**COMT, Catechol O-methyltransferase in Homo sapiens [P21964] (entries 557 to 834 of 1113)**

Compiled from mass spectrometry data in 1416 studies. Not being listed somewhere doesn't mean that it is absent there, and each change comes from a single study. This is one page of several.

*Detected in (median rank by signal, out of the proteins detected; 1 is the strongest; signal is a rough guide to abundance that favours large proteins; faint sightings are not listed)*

- H460 cells: #1300 of 4800 (2 studies, 850 to 1800)
- MO3.13 cells: #950 of 2400 (2 studies, 880 to 1000)
- exocrine pancreas: #1500 of 5800 (2 studies, 1000 to 1900)
- brain endothelial cells: #1800 of 8500 (1 study)
- SH-SY5Y cells: #1700 of 7500 (12 studies, middle half 1400 to 2100)
- thymus: #1100 of 3100 (1 study)
- chorionic villi: #760 of 1500 (1 study)
- endometrial stromal cells: #700 of 1300 (1 study)
- kidney endothelial cells: #1800 of 8500 (1 study)
- A549 cells (Homo sapiens with Severe acute respiratory syndrome coronavirus 2): #1300 of 4100 (4 studies, 850 to 1700)
- MDA-MB-231-LM2 cells: #1500 of 5600 (1 study)
- Huh7 cells: #1700 of 7200 (11 studies, middle half 1200 to 2100)
- SK-N-BE(2) cells: #1600 of 6600 (2 studies, 1200 to 2000)
- AGS cells: #1400 of 5300 (3 studies, 1200 to 1700)
- CFPAC-1 cells: #920 of 2200 (2 studies, 740 to 1100)
- iPSC-derived astrocytes: #1600 of 6900 (3 studies, 1300 to 1800)
- colon organoids: #1200 of 3300 (3 studies, 120 to 1400)
- cholangiocytes: #1700 of 7500 (1 study)
- glomeruli: #1200 of 3800 (2 studies, 760 to 1700)
- Hs 766T cells: #1000 of 2700 (1 study)
- H1299 cells: #1700 of 7300 (3 studies, 1300 to 2000)
- transplanted colon organoids: #1400 of 4700 (1 study)
- subcutaneous adipose tissue: #1100 of 3100 (4 studies, 440 to 1700)
- medulloblastoma tumor: #1800 of 8300 (1 study)
- pancreatic islets: #1400 of 4700 (3 studies, 1300 to 2400)
- KM12L4a cells: #1500 of 5600 (1 study)
- glioma stem cells: #1700 of 7000 (3 studies, 920 to 5600)
- tumor: #1600 of 6200 (1 study)
- colon goblet cells: #1700 of 6800 (1 study)
- gingival fibroblasts (Homo sapiens with Human alphaherpesvirus 1): #1500 of 5200 (1 study)
- skeletal muscle fibers: #960 of 2200 (5 studies, 830 to 1600)
- HEK293T cells: #1500 of 5500 (42 studies, middle half 960 to 2000)
- heart: #1300 of 4200 (3 studies, 1100 to 1700)
- H226 cells: #1200 of 3100 (1 study)
- pancreatic cancer cells: #1700 of 7000 (2 studies, 1200 to 2200)
- RKO cells: #1600 of 5600 (8 studies, middle half 1200 to 1900)
- PSN1 cells: #2000 of 8900 (1 study)
- Caki-1 cells: #1100 of 2800 (2 studies, 580 to 1600)
- mitral valve: #1100 of 3000 (1 study)
- pelvis: #1500 of 5400 (1 study)
- T-ALL cells: #1400 of 4800 (2 studies, 1300 to 1600)
- MOLT-16 cells: #1200 of 3400 (1 study)
- iPSC-derived neuronal cells: #1800 of 7600 (1 study)
- UT-7 cells: #1600 of 5900 (1 study)
- SK-MEL-239 cells: #1400 of 4700 (1 study)
- NCI-H292 cells: #1600 of 6000 (1 study)
- urothelial cells (Homo sapiens with BK polyomavirus): #1800 of 7500 (1 study)
- RD cells (Homo sapiens with Enterovirus A71): #1100 of 2600 (1 study)
- NBL-S cells: #1300 of 3900 (1 study)
- LP-1 cells: #1900 of 8100 (1 study)
- oral squamous cell carcinoma: #1400 of 4600 (1 study)
- ileum: #1300 of 3500 (1 study)
- right atrium: #1600 of 5200 (2 studies, 1100 to 2000)
- nasal mucosa: #1400 of 4000 (1 study)
- SKOV3-IP1 cells: #1700 of 6300 (1 study)
- HFE cells: #880 of 1700 (1 study)
- NCH82 cells: #1100 of 2600 (1 study)
- Ewing sarcoma xenograft tumors (Homo sapiens with Mus musculus): #1600 of 5600 (1 study)
- ACHN cells: #1300 of 3400 (1 study)
- urothelial cells: #1900 of 7500 (1 study)
- RPTEC/TERT1 cells: #1300 of 3300 (2 studies, 1100 to 1400)
- MOLT-4 cells: #1600 of 5600 (2 studies, 1500 to 1800)
- temporal lobe: #1300 of 3800 (1 study)
- substantia nigra: #1500 of 4800 (3 studies, 1000 to 3600)
- skeletal muscle: #1100 of 2400 (13 studies, middle half 910 to 1200)
- hepatocyte-like cells: #1300 of 3300 (1 study)
- MelJuSo cells: #1600 of 5000 (2 studies, 1500 to 1700)
- iPSC-derived cardiomyocytes: #1700 of 6200 (5 studies, 1300 to 3600)
- renal proximal tubular epithelial cells (Homo sapiens with BK polyomavirus): #1900 of 7500 (1 study)
- iPSC-derived midbrain dopaminergic neurons: #1800 of 6800 (2 studies, 1400 to 2300)
- cardiac organoids: #1600 of 5200 (2 studies, 1500 to 1700)
- LOUCY cells: #1300 of 3600 (1 study)
- SW620 cells: #1800 of 6700 (4 studies, 1000 to 2100)
- gastric tumor tissue: #860 of 1500 (1 study)
- DAOY cells: #1700 of 5900 (2 studies, 1300 to 2200)
- renal proximal tubular epithelial cells: #2000 of 7500 (1 study)
- peripheral blood mononuclear cells: #1800 of 6100 (4 studies, 1000 to 3400)
- lymphoblastoid cells: #1400 of 3600 (2 studies, 990 to 1700)
- GSC456 glioblastoma stem cells: #1900 of 7000 (1 study)
- KM12 cells: #1700 of 5500 (2 studies, 1400 to 2000)
- exocrine pancreas parenchyma: #1800 of 5900 (1 study)
- OMM2.3 cells: #1300 of 3300 (1 study)
- triple-negative breast cancer cells: #1100 of 2300 (1 study)
- skull: #1600 of 5100 (1 study)
- NCI-H660 cells: #2200 of 9500 (1 study)
- BE(2)-C cells: #1700 of 5400 (2 studies, 1400 to 2100)
- Huh7 cells (Homo sapiens with Severe acute respiratory syndrome coronavirus 2): #1800 of 5900 (2 studies, 1500 to 2000)
- KBM-7 cells: #2000 of 7500 (1 study)
- ABC-1 cells: #1400 of 3300 (1 study)
- ECRF24 cells: #1400 of 3300 (1 study)
- H1944 cells: #1200 of 2700 (1 study)
- pleura: #1800 of 5500 (1 study)
- Merkel cell carcinoma xenograft tumor (Homo sapiens with Mus musculus): #2400 of 11000 (1 study)
- intrahepatic cholangiocarcinoma cell lines: #1200 of 2700 (1 study)
- HSB-2 cells: #1400 of 3300 (1 study)
- cancer cell lines: #2000 of 6900 (2 studies, 310 to 3700)
- Huh7 cells (Homo sapiens with SARS coronavirus): #1900 of 6500 (1 study)
- SGBS preadipocytes: #1200 of 2600 (1 study)
- alveoli: #890 of 1400 (1 study)
- SW1463 cells: #2200 of 8600 (1 study)
- cerebral cortex: #1800 of 5500 (5 studies, 930 to 2200)
- 293T cells (Homo sapiens with Severe acute respiratory syndrome coronavirus 2): #2100 of 7600 (1 study)
- intervertebral disc (Homo sapiens with Mycobacterium tuberculosis): #900 of 1400 (1 study)
- pancreatic stroma: #1800 of 5300 (1 study)
- metastatic tumor: #1100 of 2100 (1 study)
- bone marrow plasma cells: #1700 of 4900 (2 studies, 1600 to 1900)
- MEG-01 cells: #2100 of 7300 (2 studies, 1800 to 2400)
- cortical organoids: #1700 of 4900 (3 studies, 840 to 2200)
- midbrain organoids: #1900 of 6300 (1 study)
- teratoma: #1400 of 3400 (1 study)
- gingiva: #950 of 1400 (1 study)
- SUP-T1 cells: #1400 of 3100 (1 study)
- HCCLM3 cells: #1900 of 5800 (1 study)
- Huh1 cells: #1900 of 5900 (2 studies, 1800 to 2000)
- OV81.2 cells: #2100 of 7200 (1 study)
- fibroblasts (Homo sapiens with Human betaherpesvirus 5): #2100 of 6900 (1 study)
- SNU-387 cells: #2000 of 6300 (2 studies, 1900 to 2100)
- cervical squamous cell carcinoma cells: #2000 of 6300 (1 study)
- induced pluripotent stem cells: #2200 of 7700 (11 studies, middle half 2000 to 3500)
- pancreatic β-like cell spheroids: #1200 of 2400 (1 study)
- Burkitt lymphoma tumor: #1800 of 4900 (1 study)
- VM-Cub-1 cells: #1300 of 2400 (1 study)
- thyroid: #1100 of 1900 (3 studies, 660 to 1200)
- SUIT-2.028 cells: #1100 of 1700 (1 study)
- fibroblastic foci: #1300 of 2700 (1 study)
- colorectal adenoma: #1900 of 5200 (2 studies, 540 to 3200)
- KM12C cells: #2100 of 6800 (1 study)
- AMO-1 cells: #1600 of 3900 (2 studies, 1500 to 1700)
- VL-17A cells: #2000 of 6100 (1 study)
- seminal vesicle: #1100 of 1800 (1 study)
- perirhinal cortex: #1800 of 4900 (1 study)
- JeKo-1 cells: #2000 of 5500 (1 study)
- HEK293 Flp-In cells: #2500 of 8400 (1 study)
- PEO1 cells: #2100 of 6300 (1 study)
- podocytes: #1400 of 2700 (2 studies, 1300 to 1500)
- blastocyst: #2000 of 5800 (1 study)
- WaGa cells (Homo sapiens with Merkel cell polyomavirus): #1800 of 4200 (1 study)
- MDA-MB-436 cells: #1100 of 1600 (1 study)
- HCT-15 cells: #2100 of 5900 (2 studies, 1600 to 2600)
- glioblastoma tumor: #1500 of 3100 (1 study)
- H292 cells: #1100 of 1700 (1 study)
- neural stem cells: #2500 of 8400 (2 studies, 2300 to 2700)
- SeAx cells: #1600 of 3500 (1 study)
- decidua: #1200 of 1900 (1 study)
- neuroblastoma cells: #1700 of 3800 (1 study)
- CD4+CCR6+ T cells: #2000 of 5000 (1 study)
- PeTa cells: #1700 of 3700 (1 study)
- dorsolateral prefrontal cortex: #1500 of 2800 (1 study)
- chronic lymphocytic leukemia cells: #1600 of 3400 (2 studies, 1400 to 1900)
- T cells: #1700 of 3900 (6 studies, 1300 to 3000)
- occipital artery: #1800 of 4200 (1 study)
- PNT1A cells: #2100 of 5300 (1 study)
- dentate gyrus: #2000 of 4900 (1 study)
- parietal cortex: #1700 of 3700 (1 study)
- cortical neurons: #1300 of 2200 (1 study)
- LN-18 cells: #1400 of 2300 (1 study)
- TIG-3 cells: #2400 of 6700 (1 study)
- SK-N-BE(2) cells (Homo sapiens with Human alphaherpesvirus 3): #2200 of 5600 (1 study)
- 2102Ep cells: #1600 of 3200 (1 study)
- ERα-CALUX cells: #2000 of 4700 (1 study)
- coronary artery smooth muscle cells: #1800 of 3800 (1 study)
- trophectoderm-like cells: #2700 of 8600 (1 study)
- MM.1S cells: #2200 of 5600 (8 studies, middle half 2100 to 2700)
- temporal artery: #1900 of 4200 (1 study)
- dermal microvascular endothelial cells: #2400 of 6700 (2 studies, 1100 to 3800)
- neural progenitor cells: #2600 of 7300 (3 studies, 1200 to 3700)
- thrombus: #1400 of 2300 (1 study)
- pancreatic tumor epithelium: #1700 of 3200 (1 study)
- RMG-1 cells: #1500 of 2500 (1 study)
- SUIT-2 cells: #1500 of 2500 (1 study)
- frontal lobe: #1700 of 3000 (1 study)
- appendix: #1400 of 2000 (1 study)
- breast cell lines: #1500 of 2300 (1 study)
- SW480 and SW620 cells: #1900 of 3700 (1 study)
- NT2-D1 cells: #2200 of 4800 (1 study)
- C1R cells: #1500 of 2200 (1 study)
- JHOC-5 cells: #2600 of 6900 (2 studies, 1800 to 3400)
- colon submucosa/wall: #1700 of 3000 (1 study)
- meninges: #1600 of 2800 (2 studies, 1200 to 2100)
- activated CD4+ T cells: #1800 of 3400 (1 study)
- pelvis bone marrow: #2300 of 5500 (1 study)
- NLF cells: #1900 of 3600 (1 study)
- CD8+ T cell clones: #1700 of 2800 (1 study)
- 143B cells: #2200 of 4500 (1 study)
- cultured adipocytes: #2500 of 6000 (1 study)
- Expi293F cells: #1900 of 3400 (1 study)
- iPSC-derived cortical neurons: #2400 of 5500 (2 studies, 1600 to 3200)
- Flp-In 293 cells: #2900 of 7700 (1 study)
- cerebral organoids: #2500 of 5700 (8 studies, middle half 1500 to 3300)
- PL45 cells: #1600 of 2500 (1 study)
- KMS-34 cells: #2200 of 4700 (1 study)
- induced neurons: #2700 of 6500 (2 studies, 1700 to 3600)
- KARPAS-45 cells: #1900 of 3400 (1 study)
- iPS cells: #2500 of 5800 (2 studies, 1100 to 4000)
- iPSC-derived dopaminergic neurons: #3100 of 8800 (1 study)
- EA.hy926 cells: #2900 of 7900 (2 studies, 1100 to 4700)
- temporal cortex: #2300 of 4800 (2 studies, 1600 to 3000)
- neuroepithelial stem cells: #1900 of 3200 (1 study)
- NB1 cells: #3100 of 8300 (2 studies, 1900 to 4300)
- Purkinje cells: #2000 of 3400 (1 study)
- fibroblasts (Homo sapiens with Murine respirovirus): #2900 of 7300 (1 study)
- WM-266-4 cells: #1700 of 2500 (1 study)
- HaCaT cells (Homo sapiens with Human alphaherpesvirus 1): #2600 of 5800 (1 study)
- ovarian clear cell carcinoma cells: #2700 of 6100 (1 study)
- OCI cells: #1800 of 2900 (1 study)
- induced regulatory T cells: #2000 of 3500 (1 study)
- HAP1 cells: #2900 of 7100 (11 studies, middle half 2200 to 3300)
- kidney tubules: #2500 of 5000 (1 study)
- KM12SM cells: #2900 of 6700 (1 study)
- T-REx-293 cells: #3000 of 7100 (2 studies, 2100 to 3800)
- NIH:OVCAR-3 cells: #2500 of 4900 (1 study)
- pluripotent stem cell-derived neurons: #2300 of 4100 (1 study)
- KURAMOCHI cells: #2600 of 5100 (1 study)
- adipose tissue mast cells: #2000 of 3000 (1 study)
- hepatic progenitor cells: #2200 of 3400 (1 study)
- soleus muscle: #2200 of 3600 (1 study)
- C-28/I2 cells: #2300 of 3800 (1 study)
- skin mast cells: #2000 of 2900 (1 study)
- motor cortex: #2100 of 3000 (1 study)
- CaOV3 cells: #2700 of 5000 (1 study)
- skin-derived mast cells: #2500 of 4100 (1 study)
- A1847 cells: #2600 of 4400 (1 study)
- hematopoietic stem cells: #2400 of 3500 (1 study)
- iPSC-derived cardiac cells: #3400 of 6800 (1 study)
- vertebra bone marrow: #3100 of 5400 (1 study)
- hippocampal graft (Homo sapiens with Mus musculus): #3700 of 7600 (1 study)
- SCC13 cells: #2800 of 4400 (1 study)
- stem cell-derived cerebral organoids: #3200 of 5600 (1 study)
- A2780 cells: #3700 of 7600 (2 studies, 3700 to 3800)
- MEL202 R625G-DEG cells: #3800 of 7900 (1 study)
- embryonic stem cells: #4100 of 8100 (4 studies, 2700 to 4400)
- LM2 cells: #4000 of 7400 (1 study)
- ES-2 cells: #3300 of 4800 (1 study)
- OVSAHO cells: #3400 of 5000 (1 study)
- K029A cells: #4000 of 6600 (1 study)
- OCI-Ly1 cells: #4400 of 7900 (1 study)
- Flp-In T-REx 293 cells: #4600 of 8300 (1 study)
- embryoid bodies: #4600 of 7200 (1 study)

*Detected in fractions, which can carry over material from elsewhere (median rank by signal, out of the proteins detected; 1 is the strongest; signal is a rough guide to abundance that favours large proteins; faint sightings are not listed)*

- HEK293T cells, REEP5-positive ER membrane vesicles: #17 of 3700 (1 study)
- K562 cells, mitochondria: #58 of 3100 (1 study)
- NGP cells, plasma membrane: #77 of 5500 (1 study)
- K562 cells, mitochondria insoluble fraction: #55 of 2700 (1 study)
- retina, lysis buffer extract: #110 of 4400 (1 study)
- THP-1 macrophages, lipid droplets: #65 of 1600 (1 study)
- HEK293T cells, microsomes: #180 of 6400 (1 study)
- IMR-5 cells, plasma membrane: #160 of 4500 (1 study)
- retina, RIPA buffer extract: #160 of 4600 (1 study)
- HepG2 cells, mitochondria: #110 of 1700 (1 study)
- K562 cells, mitochondria soluble fraction: #130 of 2200 (1 study)
- SK-N-BE(2)-C cells, plasma membrane: #200 of 4900 (1 study)
- brain white matter, myelin: #190 of 4600 (1 study)
- Kelly cells, plasma membrane: #170 of 3400 (1 study)
- SK-N-AS cells, plasma membrane: #210 of 4400 (1 study)
- fibroblasts, mitochondria-enriched membranes: #190 of 3100 (1 study)
- HEK293T cells, mitochondria: #190 of 2900 (1 study)
- virions (Human betaherpesvirus 5 with Homo sapiens): #190 of 2800 (1 study)
- myoblasts, membranes: #200 of 3000 (1 study)
- retinal pigment epithelium, mitochondria-enriched fraction: #240 of 4100 (1 study)
- NLF cells, plasma membrane: #250 of 4300 (1 study)
- NBL-S cells, plasma membrane: #260 of 4800 (1 study)
- SH-SY5Y cells, plasma membrane: #270 of 4600 (1 study)
- pancreatic cancer cell lines, cell surface: #240 of 3600 (1 study)
- spinal cord, synaptoneurosomes: #320 of 5500 (1 study)
- NB-EBC1 cells, plasma membrane: #320 of 5000 (1 study)
- LoVo cells, culture medium: #220 of 2100 (1 study)
- liver, RIPA-insoluble fraction: #190 of 1600 (1 study)
- cerebrospinal fluid, extracellular vesicles: #100 of 470 (1 study)
- MDA-MB-231 cells, membranes: #320 of 4300 (1 study)
- seminal plasma, extracellular vesicles: #230 of 2200 (1 study)
- HepG2 cells, culture medium: #170 of 1100 (1 study)
- MRC-5 cells, membranes: #280 of 2800 (1 study)
- cerebral cortex, microvessels: #420 of 6100 (1 study)
- HEK293T cells, SEC61b-positive ER membrane vesicles: #220 of 1700 (1 study)
- ascites, extracellular vesicles: #290 of 2900 (1 study)
- endometrial tumor, extracellular vesicles: #170 of 900 (1 study)
- ARPE-19 cells, late endosomes: #280 of 2400 (1 study)
- N/TERT keratinocytes, cell surface: #310 of 2800 (1 study)
- pancreatic cancer cell lines, nucleus: #310 of 2800 (1 study)